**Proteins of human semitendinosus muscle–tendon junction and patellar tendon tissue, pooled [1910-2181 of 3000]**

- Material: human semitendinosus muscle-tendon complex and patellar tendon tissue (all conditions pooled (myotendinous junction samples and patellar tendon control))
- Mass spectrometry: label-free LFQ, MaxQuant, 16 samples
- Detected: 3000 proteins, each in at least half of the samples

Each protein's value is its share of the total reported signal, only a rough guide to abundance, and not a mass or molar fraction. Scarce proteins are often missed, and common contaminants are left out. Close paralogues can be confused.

Methylcrotonoyl-CoA carboxylase beta chain, mitochondrial (MCCC2): 8.4 ppm; Serine palmitoyltransferase 1 (SPTLC1): 8.4 ppm; Transcription and mRNA export factor ENY2 (ENY2): 8.3 ppm; NADH dehydrogenase [ubiquinone] 1 alpha subcomplex subunit 4-like 2 (NDUFA4L2): 8.3 ppm, seen in 14 of 16; Ufm1-specific protease 2 (UFSP2): 8.3 ppm; Thioredoxin reductase 2, mitochondrial (TXNRD2): 8.3 ppm; Plasma kallikrein (KLKB1): 8.3 ppm, seen in 15 of 16; TIP41-like protein (TIPRL): 8.3 ppm; ADP-ribosylhydrolase ARH3 (ADPRS): 8.3 ppm, seen in 15 of 16; Band 4.1-like protein 3 (EPB41L3): 8.3 ppm; Proteasome subunit beta type-4 (PSMB4): 8.2 ppm; Prefoldin subunit 3 (VBP1): 8.2 ppm; Lysocardiolipin acyltransferase 1 (LCLAT1): 8.2 ppm.
Cullin-1 (CUL1): 8.2 ppm, seen in 15 of 16; Apolipoprotein L2 (APOL2): 8.2 ppm; rRNA 2'-O-methyltransferase fibrillarin (FBL): 8.2 ppm, seen in 15 of 16; Carbonic anhydrase 14 (CA14): 8.2 ppm, seen in 12 of 16; Cadherin-11 (CDH11): 8.2 ppm, seen in 14 of 16; Polypeptide N-acetylgalactosaminyltransferase 2 (GALNT2): 8.2 ppm, seen in 15 of 16; Phenylalanine--tRNA ligase alpha subunit (FARSA): 8.2 ppm, seen in 14 of 16; N-alpha-acetyltransferase 50 (NAA50): 8.2 ppm; Sepiapterin reductase (SPR): 8.1 ppm; Heterogeneous nuclear ribonucleoprotein F (HNRNPF): 8.1 ppm; Glycerophosphodiester phosphodiesterase 1 (GDE1): 8.1 ppm; 1-phosphatidylinositol 4,5-bisphosphate phosphodiesterase delta-1 (PLCD1): 8.1 ppm; Muscleblind-like protein 1 (MBNL1): 8.1 ppm.
Acidic leucine-rich nuclear phosphoprotein 32 family member B (ANP32B): 8.1 ppm; Far upstream element-binding protein 1 (FUBP1): 8.1 ppm; Transportin-1 (TNPO1): 8.1 ppm; Mitochondrial-processing peptidase subunit beta (PMPCB): 8.1 ppm, seen in 14 of 16; Dolichyl-diphosphooligosaccharide--protein glycosyltransferase subunit MAGT1 (MAGT1): 8.1 ppm; Signal peptide peptidase-like 2A (SPPL2A): 8.1 ppm, seen in 14 of 16; Mitogen-activated protein kinase 12 (MAPK12): 8.1 ppm, seen in 12 of 16; Unconventional myosin-XVIIIa (MYO18A): 8 ppm, seen in 15 of 16; Caprin-1 (CAPRIN1): 8 ppm; MICOS complex subunit MIC26 (APOO): 8 ppm, seen in 12 of 16; C-terminal-binding protein 1 (CTBP1): 8 ppm; Eukaryotic translation initiation factor 3 subunit F (EIF3F): 8 ppm, seen in 15 of 16; Endoribonuclease LACTB2 (LACTB2): 8 ppm.
Structural maintenance of chromosomes protein 1A (SMC1A): 8 ppm; Prostaglandin E synthase 3 (PTGES3): 8 ppm; LIM domain only protein 7 (LMO7): 8 ppm, seen in 15 of 16; Procollagen C-endopeptidase enhancer 2 (PCOLCE2): 7.9 ppm, seen in 11 of 16; Nucleoside diphosphate kinase 3 (NME3): 7.9 ppm, seen in 15 of 16; Tripartite motif-containing protein 54 (TRIM54): 7.9 ppm, seen in 12 of 16; Methionine adenosyltransferase 2 subunit beta (MAT2B): 7.9 ppm, seen in 12 of 16; Rho-related GTP-binding protein RhoG (RHOG): 7.9 ppm, seen in 12 of 16; Palmitoyl-protein thioesterase 1 (PPT1): 7.9 ppm, seen in 14 of 16; 6-phosphogluconolactonase (PGLS): 7.9 ppm; Translin-associated protein X (TSNAX): 7.9 ppm, seen in 15 of 16; RuvB-like 1 (RUVBL1): 7.8 ppm; Solute carrier family 12 member 4 (SLC12A4): 7.8 ppm, seen in 15 of 16.
Signal recognition particle receptor subunit alpha (SRPRA): 7.8 ppm; Trans-Golgi network integral membrane protein 2 (TGOLN2): 7.8 ppm, seen in 15 of 16; Semaphorin-3B (SEMA3B): 7.8 ppm, seen in 13 of 16; Dehydrogenase/reductase SDR family member 6 (BDH2): 7.8 ppm, seen in 15 of 16; ADP-ribosylation factor 6 (ARF6): 7.8 ppm; E3 ubiquitin-protein ligase CHIP (STUB1): 7.8 ppm; Protein Niban 2 (NIBAN2): 7.8 ppm, seen in 15 of 16; Monocyte differentiation antigen CD14 (CD14): 7.8 ppm, seen in 13 of 16; Vasodilator-stimulated phosphoprotein (VASP): 7.7 ppm, seen in 15 of 16; Semaphorin-3C (SEMA3C): 7.7 ppm, seen in 14 of 16; Peptidyl-prolyl cis-trans isomerase FKBP2 (FKBP2): 7.7 ppm; Dipeptidyl peptidase 3 (DPP3): 7.7 ppm; Splicing factor 3B subunit 1 (SF3B1): 7.7 ppm.
Glutaminase kidney isoform, mitochondrial (GLS): 7.7 ppm, seen in 14 of 16; Peptidyl-prolyl cis-trans isomerase FKBP7 (FKBP7): 7.7 ppm; RNA cytosine C(5)-methyltransferase NSUN2 (NSUN2): 7.6 ppm, seen in 12 of 16; RNA-binding protein 14 (RBM14): 7.6 ppm; Protein O-glucosyltransferase 3 (POGLUT3): 7.6 ppm, seen in 15 of 16; Histone-lysine N-methyltransferase SETD7 (SETD7): 7.6 ppm, seen in 13 of 16; Mitochondrial intermembrane space import and assembly protein 40 (CHCHD4): 7.6 ppm; Protein phosphatase 1 regulatory subunit 7 (PPP1R7): 7.6 ppm; Glycogen phosphorylase, liver form (PYGL): 7.5 ppm, seen in 15 of 16; Persulfide dioxygenase ETHE1, mitochondrial (ETHE1): 7.5 ppm; ER membrane protein complex subunit 3 (EMC3): 7.5 ppm; Integrin beta-2 (ITGB2): 7.5 ppm, seen in 15 of 16; Hyaluronan and proteoglycan link protein 3 (HAPLN3): 7.5 ppm, seen in 13 of 16.
Damage-control phosphatase ARMT1 (ARMT1): 7.5 ppm, seen in 15 of 16; Cullin-4A (CUL4A): 7.5 ppm, seen in 14 of 16; Peptidyl-prolyl cis-trans isomerase FKBP8 (FKBP8): 7.5 ppm; ADP-ribose pyrophosphatase, mitochondrial (NUDT9): 7.5 ppm, seen in 15 of 16; CCHC-type zinc finger nucleic acid binding protein (CNBP): 7.4 ppm; Transmembrane protein 14C (TMEM14C): 7.4 ppm, seen in 9 of 16; Cathepsin G (CTSG): 7.4 ppm, seen in 15 of 16; RuvB-like 2 (RUVBL2): 7.4 ppm; Pre-mRNA-processing factor 19 (PRPF19): 7.4 ppm, seen in 15 of 16; Eukaryotic translation initiation factor 3 subunit K (EIF3K): 7.4 ppm; Tetraspanin-7 (TSPAN7): 7.4 ppm, seen in 14 of 16; Peptidyl-prolyl cis-trans isomerase FKBP9 (FKBP9): 7.4 ppm, seen in 14 of 16; Endophilin-A2 (SH3GL1/SH3GL2): 7.4 ppm, seen in 10 of 16.
2-oxoisovalerate dehydrogenase subunit alpha, mitochondrial (BCKDHA): 7.4 ppm, seen in 15 of 16; NADH dehydrogenase [ubiquinone] 1 alpha subcomplex assembly factor 2 (NDUFAF2): 7.3 ppm; Receptor-type tyrosine-protein phosphatase S (PTPRS): 7.3 ppm, seen in 14 of 16; Dolichol-phosphate mannosyltransferase subunit 1 (DPM1): 7.3 ppm, seen in 15 of 16; Ubiquitin-conjugating enzyme E2 D2 (UBE2D2/UBE2D3): 7.3 ppm, seen in 10 of 16; Torsin-1A-interacting protein 2 (TOR1AIP2): 7.3 ppm; Mitochondrial pyruvate carrier 2 (MPC2): 7.3 ppm, seen in 14 of 16; Phosphatidylethanolamine-binding protein 4 (PEBP4): 7.3 ppm, seen in 12 of 16; Prostaglandin G/H synthase 1 (PTGS1): 7.3 ppm, seen in 15 of 16; CD99 antigen-like protein 2 (CD99L2): 7.2 ppm, seen in 14 of 16; Cysteine desulfurase (NFS1): 7.2 ppm; Coiled-coil domain-containing protein 124 (CCDC124): 7.2 ppm; Immunoglobulin heavy variable 3-15 (IGHV3-15): 7.2 ppm, seen in 13 of 16.
Reversion-inducing cysteine-rich protein with Kazal motifs (RECK): 7.2 ppm, seen in 13 of 16; Immunoglobulin kappa variable 2-29 (IGKV2-29/IGKV2D-29/IGKV2D-26): 7.2 ppm, seen in 11 of 16; Dephospho-CoA kinase domain-containing protein (DCAKD): 7.2 ppm, seen in 15 of 16; Branched-chain alpha-ketoacid dehydrogenase kinase (BCKDK): 7.2 ppm, seen in 11 of 16; High mobility group nucleosome-binding domain-containing protein 4 (HMGN4): 7.1 ppm; Secretory carrier-associated membrane protein 2 (SCAMP2): 7.1 ppm; Proton-coupled zinc antiporter SLC30A9, mitochondrial (SLC30A9): 7.1 ppm, seen in 15 of 16; Bis(5'-adenosyl)-triphosphatase ENPP4 (ENPP4): 7.1 ppm, seen in 14 of 16; Endothelin-converting enzyme 1 (ECE1): 7.1 ppm, seen in 15 of 16; Stalled ribosome sensor GCN1 (GCN1): 7.1 ppm; Eukaryotic translation initiation factor 4 gamma 2 (EIF4G2): 7.1 ppm; Laminin subunit alpha-5 (LAMA5): 7 ppm, seen in 14 of 16; Glycerol-3-phosphate phosphatase (PGP): 7 ppm, seen in 12 of 16.
Coiled-coil domain containing 90B (CCDC90B): 7 ppm, seen in 15 of 16; NLR family member X1 (NLRX1): 7 ppm, seen in 15 of 16; Serine/arginine-rich splicing factor 2 (SRSF2): 7 ppm; ER membrane protein complex subunit 2 (EMC2): 7 ppm, seen in 15 of 16; ATP-dependent Clp protease proteolytic subunit, mitochondrial (CLPP): 6.9 ppm, seen in 15 of 16; Microtubule-associated protein RP/EB family member 1 (MAPRE1): 6.9 ppm; Eukaryotic translation initiation factor 1A, X-chromosomal (EIF1AX/EIF1AY): 6.9 ppm; Heat shock 70 kDa protein 12A (HSPA12A): 6.9 ppm; Deoxyribonuclease TATDN1 (TATDN1): 6.9 ppm; Glypican-4 (GPC4): 6.9 ppm; Enhancer of rudimentary homolog (ERH): 6.9 ppm; Inactive hydroxysteroid dehydrogenase-like protein 1 (HSDL1): 6.8 ppm, seen in 13 of 16; Thymidine phosphorylase (TYMP): 6.8 ppm, seen in 14 of 16.
CDK5 regulatory subunit-associated protein 3 (CDK5RAP3): 6.8 ppm, seen in 14 of 16; DnaJ homolog subfamily B member 12 (DNAJB12): 6.8 ppm; Collagen alpha-2(IV) chain (COL4A2): 6.8 ppm, seen in 12 of 16; Nucleolar protein 56 (NOP56): 6.8 ppm; AP-2 complex subunit sigma (AP2S1): 6.8 ppm; 26S proteasome non-ATPase regulatory subunit 9 (PSMD9): 6.8 ppm; cGMP-dependent protein kinase 1 (PRKG1): 6.8 ppm, seen in 15 of 16; HLA class II histocompatibility antigen, DRB1 beta chain (HLA-DRB1): 6.8 ppm, seen in 12 of 16; SPARC-like protein 1 (SPARCL1): 6.8 ppm; Serum paraoxonase/arylesterase 2 (PON2): 6.7 ppm; Glutathione synthetase (GSS): 6.7 ppm; Endoplasmic reticulum transmembrane helix translocase (ATP13A1): 6.7 ppm; Mitochondrial fission factor (MFF): 6.7 ppm, seen in 14 of 16.
Delta(24)-sterol reductase (DHCR24): 6.7 ppm, seen in 15 of 16; Dolichyl-phosphate beta-glucosyltransferase (ALG5): 6.7 ppm; Sulfotransferase 1A4 (SULT1A4/SULT1A3): 6.7 ppm, seen in 15 of 16; Septin-6 (SEPTIN6): 6.7 ppm, seen in 11 of 16; NHL repeat-containing protein 2 (NHLRC2): 6.7 ppm, seen in 14 of 16; Adhesion G protein-coupled receptor E5 (ADGRE5): 6.6 ppm; Mitochondrial import inner membrane translocase subunit Tim13 (TIMM13): 6.6 ppm, seen in 15 of 16; Dynamin-1 (DNM1): 6.6 ppm, seen in 15 of 16; ATP-binding cassette sub-family A member 6 (ABCA6): 6.6 ppm, seen in 15 of 16; 72 kDa type IV collagenase (MMP2): 6.6 ppm, seen in 10 of 16; Low affinity immunoglobulin gamma Fc region receptor II-b (FCGR2B/FCGR2C): 6.6 ppm, seen in 13 of 16; Cysteine and glycine-rich protein 2 (CSRP2): 6.6 ppm, seen in 13 of 16; Amyloid-beta precursor protein (APP): 6.5 ppm, seen in 15 of 16.
Neurolysin, mitochondrial (NLN): 6.5 ppm, seen in 13 of 16; ELMO domain-containing protein 2 (ELMOD2): 6.5 ppm; V-type proton ATPase subunit d 1 (ATP6V0D1): 6.5 ppm, seen in 14 of 16; Regulator of microtubule dynamics protein 1 (RMDN1): 6.5 ppm; Protein mago nashi homolog (MAGOH/MAGOHB): 6.5 ppm, seen in 15 of 16; Beta-hexosaminidase subunit alpha (HEXA): 6.5 ppm, seen in 15 of 16; Dipeptidyl peptidase 2 (DPP7): 6.5 ppm, seen in 15 of 16; Endoplasmic reticulum metallopeptidase 1 (ERMP1): 6.5 ppm, seen in 13 of 16; Small acidic protein (SMAP): 6.5 ppm, seen in 15 of 16; 26S proteasome non-ATPase regulatory subunit 14 (PSMD14): 6.4 ppm, seen in 10 of 16; SUN domain-containing protein 1 (SUN1): 6.4 ppm; Tubulointerstitial nephritis antigen-like (TINAGL1): 6.4 ppm, seen in 15 of 16; Uveal autoantigen with coiled-coil domains and ankyrin repeats (UACA): 6.4 ppm, seen in 15 of 16.
Tumor protein D53 (TPD52L1): 6.4 ppm, seen in 15 of 16; Trimeric intracellular cation channel type B (TMEM38B): 6.4 ppm, seen in 12 of 16; Septin-5 (SEPTIN5): 6.4 ppm; Cullin-2 (CUL2): 6.4 ppm, seen in 15 of 16; Tissue-type plasminogen activator (PLAT): 6.4 ppm, seen in 14 of 16; Glutaredoxin-1 (GLRX): 6.4 ppm, seen in 13 of 16; Small ribosomal subunit protein mS26 (MRPS26): 6.4 ppm, seen in 15 of 16; NADH-ubiquinone oxidoreductase chain 4 (MT-ND4): 6.4 ppm, seen in 9 of 16; Protein diaphanous homolog 1 (DIAPH1): 6.4 ppm, seen in 14 of 16; UDP-N-acetylhexosamine pyrophosphorylase (UAP1): 6.4 ppm; Eukaryotic translation initiation factor 2A (EIF2A): 6.4 ppm; Mitogen-activated protein kinase kinase kinase 20 (MAP3K20): 6.4 ppm, seen in 12 of 16; Copper chaperone for superoxide dismutase (CCS): 6.4 ppm.
Ras-related protein Rab-8B (RAB8B): 6.3 ppm; Charged multivesicular body protein 2a (CHMP2A): 6.3 ppm; AH receptor-interacting protein (AIP): 6.3 ppm; Gamma-aminobutyric acid receptor-associated protein (GABARAP): 6.3 ppm, seen in 15 of 16; Holocytochrome c-type synthase (HCCS): 6.3 ppm, seen in 12 of 16; Xaa-Pro aminopeptidase 1 (XPNPEP1): 6.3 ppm; Coactosin-like protein (COTL1): 6.3 ppm; Pre-mRNA-processing-splicing factor 8 (PRPF8): 6.3 ppm; Protein FAM98B (FAM98B): 6.3 ppm; Complement component C7 (C7): 6.3 ppm, seen in 13 of 16; Ran-specific GTPase-activating protein (RANBP1): 6.3 ppm, seen in 15 of 16; Acireductone dioxygenase (ADI1): 6.3 ppm; Immunoglobulin kappa variable 4-1 (IGKV4-1): 6.2 ppm, seen in 13 of 16.
Alpha-endosulfine (ENSA): 6.2 ppm, seen in 15 of 16; Propionyl-CoA carboxylase beta chain, mitochondrial (PCCB): 6.2 ppm; Sorbitol dehydrogenase (SORD): 6.2 ppm; Eukaryotic translation initiation factor 6 (EIF6): 6.2 ppm, seen in 15 of 16; NADPH:adrenodoxin oxidoreductase, mitochondrial (FDXR): 6.2 ppm; Cysteine--tRNA ligase, cytoplasmic (CARS1): 6.2 ppm; Phosphatidylinositol 5-phosphate 4-kinase type-2 alpha (PIP4K2A): 6.2 ppm; Platelet-activating factor acetylhydrolase IB subunit alpha1 (PAFAH1B3): 6.1 ppm; Fibronectin type III domain-containing protein 1 (FNDC1): 6.1 ppm, seen in 13 of 16; Mitochondrial disaggregase (CLPB): 6.1 ppm, seen in 15 of 16; Glycine--tRNA ligase (GARS1): 6.1 ppm; Serum amyloid A-4 protein (SAA4): 6.1 ppm, seen in 14 of 16; Ribonuclease pancreatic (RNASE1): 6.1 ppm, seen in 12 of 16.
STE20-like serine/threonine-protein kinase (SLK): 6.1 ppm; Selenoprotein W (SELENOW): 6.1 ppm, seen in 12 of 16; Ubiquitin carboxyl-terminal hydrolase 7 (USP7): 6.1 ppm; PALM2-AKAP2 fusion protein (PALM2AKAP2): 6.1 ppm; Integrin alpha-5 (ITGA5): 6.1 ppm, seen in 13 of 16; BCL2/adenovirus E1B 19 kDa protein-interacting protein 3 (BNIP3): 6.1 ppm, seen in 12 of 16; Erlin-1 (ERLIN1): 6.1 ppm, seen in 15 of 16; Dystonin (DST): 6.1 ppm, seen in 11 of 16; Myosin-binding protein H (MYBPH): 6.1 ppm; 5-hydroxymethyl-dUMP N-hydrolase (DNPH1): 6 ppm, seen in 12 of 16; Prefoldin subunit 2 (PFDN2): 6 ppm, seen in 14 of 16; Gamma-soluble NSF attachment protein (NAPG): 6 ppm; Monocarboxylate transporter 2 (SLC16A7): 6 ppm, seen in 14 of 16.
45 kDa calcium-binding protein (SDF4): 6 ppm, seen in 14 of 16; Protein FAM114A2 (FAM114A2): 6 ppm; Histone-binding protein RBBP4 (RBBP4): 6 ppm, seen in 11 of 16; Equilibrative nucleobase transporter 1 (SLC43A3): 6 ppm, seen in 12 of 16; Golgi-resident adenosine 3',5'-bisphosphate 3'-phosphatase (BPNT2): 6 ppm; 1-acyl-sn-glycerol-3-phosphate acyltransferase gamma (AGPAT3): 6 ppm, seen in 15 of 16; Protein transport protein Sec23A (SEC23A): 5.9 ppm; DDB1- and CUL4-associated factor 6 (DCAF6): 5.9 ppm, seen in 12 of 16; Integrin beta-4 (ITGB4): 5.9 ppm, seen in 13 of 16; Small ribosomal subunit protein uS7m (MRPS7): 5.9 ppm, seen in 11 of 16; Protein phosphatase 1 regulatory subunit 12B (PPP1R12B): 5.9 ppm; Cytochrome P450 20A1 (CYP20A1): 5.9 ppm, seen in 12 of 16; Multidrug resistance-associated protein 1 (ABCC1): 5.9 ppm.
GPI-anchor transamidase component PIGS (PIGS): 5.9 ppm, seen in 14 of 16; GMP reductase 2 (GMPR2): 5.9 ppm; Procathepsin L (CTSL): 5.9 ppm; U2 small nuclear ribonucleoprotein A' (SNRPA1): 5.9 ppm, seen in 14 of 16; Phospholipid phosphatase 1 (PLPP1): 5.9 ppm, seen in 14 of 16; Ethanolamine-phosphate cytidylyltransferase (PCYT2): 5.9 ppm, seen in 14 of 16; CUGBP Elav-like family member 1 (CELF1): 5.9 ppm, seen in 15 of 16; 182 kDa tankyrase-1-binding protein (TNKS1BP1): 5.8 ppm, seen in 14 of 16; Biliverdin reductase A (BLVRA): 5.8 ppm; Antigen peptide transporter 2 (TAP2): 5.8 ppm; Folate receptor beta (FOLR2): 5.8 ppm, seen in 13 of 16; Copine-1 (CPNE1): 5.8 ppm, seen in 13 of 16; U2 small nuclear ribonucleoprotein B'' (SNRPB2): 5.8 ppm, seen in 13 of 16.
Bifunctional coenzyme A synthase (COASY): 5.8 ppm; Peptidyl-prolyl cis-trans isomerase NIMA-interacting 1 (PIN1): 5.8 ppm, seen in 13 of 16; Cytochrome c oxidase assembly protein COX11, mitochondrial (COX11): 5.8 ppm, seen in 12 of 16; Ribosomal protein eS27-like (RPS27L): 5.8 ppm, seen in 14 of 16; Protein PALS2 (PALS2): 5.7 ppm, seen in 13 of 16; Calcium/calmodulin-dependent protein kinase type II subunit delta (CAMK2D): 5.7 ppm, seen in 14 of 16; ATP-dependent RNA helicase SUPV3L1, mitochondrial (SUPV3L1): 5.7 ppm; Protein kinase C theta type (PRKCQ): 5.7 ppm, seen in 13 of 16; Protein PML (PML): 5.7 ppm; Lysophospholipase-like protein 1 (LYPLAL1): 5.7 ppm, seen in 15 of 16; Phosphatidylserine lipase ABHD16A (ABHD16A): 5.7 ppm, seen in 14 of 16; Inactive C-alpha-formylglycine-generating enzyme 2 (SUMF2): 5.7 ppm, seen in 15 of 16; TAR DNA-binding protein 43 (TARDBP): 5.6 ppm, seen in 15 of 16.
Serine hydroxymethyltransferase, cytosolic (SHMT1): 5.6 ppm, seen in 14 of 16; Syncoilin (SYNC): 5.6 ppm, seen in 12 of 16; Transmembrane emp24 domain-containing protein 1 (TMED1): 5.6 ppm, seen in 12 of 16; Golgi resident protein GCP60 (ACBD3): 5.6 ppm, seen in 14 of 16; Sorting nexin-18 (SNX18): 5.6 ppm, seen in 14 of 16; Protein odr-4 homolog (ODR4): 5.6 ppm; EF-hand domain-containing protein D2 (EFHD2/EFHD1): 5.6 ppm, seen in 15 of 16; NIF3-like protein 1 (NIF3L1): 5.5 ppm; E3 ubiquitin-protein ligase RNF170 (RNF170): 5.5 ppm, seen in 13 of 16; Ribonuclease 4 (RNASE4): 5.5 ppm, seen in 12 of 16; Copper transport protein ATOX1 (ATOX1): 5.5 ppm; Protein CutA (CUTA): 5.5 ppm, seen in 12 of 16.